# Human intestinal enteroid-derived 2D monolayers versus 3D enteroids in organoid growth medium

Human small intestinal enteroids grown in 3D were compared with flat monolayers derived from them, both kept in Wnt3a-containing organoid growth medium. The comparison isolates the effect of culture format, which alters cell geometry, polarity and contact with the supporting matrix.

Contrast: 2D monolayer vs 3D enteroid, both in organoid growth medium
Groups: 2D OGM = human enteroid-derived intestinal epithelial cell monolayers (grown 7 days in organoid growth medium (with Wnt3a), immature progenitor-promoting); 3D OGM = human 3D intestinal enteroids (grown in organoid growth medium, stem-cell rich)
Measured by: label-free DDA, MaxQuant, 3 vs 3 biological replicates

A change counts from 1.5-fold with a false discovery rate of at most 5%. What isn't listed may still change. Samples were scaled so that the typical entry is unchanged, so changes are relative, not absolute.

Of 5463 proteins compared, 9 were higher and 12 lower in “2D OGM” than in “3D OGM”.

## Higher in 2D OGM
Heme oxygenase 1 (HMOX1); 79-fold
Heat shock protein beta-1 (HSPB1); 12-fold
Natural resistance-associated macrophage protein 2 (SLC11A2); 12-fold
Growth/differentiation factor 15 (GDF15); 11-fold
Beta-1,3-galactosyl-O-glycosyl-glycoprotein beta-1,6-N-acetylglucosaminyltransferase 3 (GCNT3); 11-fold
Chloride intracellular channel protein 3 (CLIC3); 9.5-fold

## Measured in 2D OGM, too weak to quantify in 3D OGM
Protein phosphatase 1 regulatory subunit 14D (PPP1R14D); 3/3 replicates
2'-5'-oligoadenylate synthase 1 (OAS1); 3/3 replicates
Trefoil factor 1 (TFF1); 3/3 replicates

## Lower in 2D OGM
Proliferation marker protein Ki-67 (MKI67); 320-fold
Fanconi anemia group I protein (FANCI); 200-fold
RNA-binding protein 28 (RBM28); 33-fold
Protein O-mannosyl-transferase TMTC4 (TMTC4); 16-fold
Cyclin-dependent kinase 1 (CDK1); 11-fold
DNA replication licensing factor MCM2 (MCM2); 5.5-fold

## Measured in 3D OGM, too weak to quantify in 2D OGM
Ribonucleoside-diphosphate reductase subunit M2 (RRM2); 3/3 replicates
Microfibril-associated glycoprotein 4 (MFAP4); 3/3 replicates
Nucleolar and spindle-associated protein 1 (NUSAP1); 3/3 replicates
Anillin (ANLN); 3/3 replicates
Decreased expression in renal and prostate cancer protein (DERPC); 3/3 replicates
Histone chaperone ASF1B (ASF1B); 3/3 replicates

Proliferation and DNA replication proteins, including Ki-67, CDK1, MCM2, RRM2 and anillin, are lower in the monolayers. Heme oxygenase 1, HSPB1 and GDF15, all stress-responsive proteins, are higher. Very large fold changes, such as that of WIPI1, involve proteins near the detection limit in one format and are imprecise.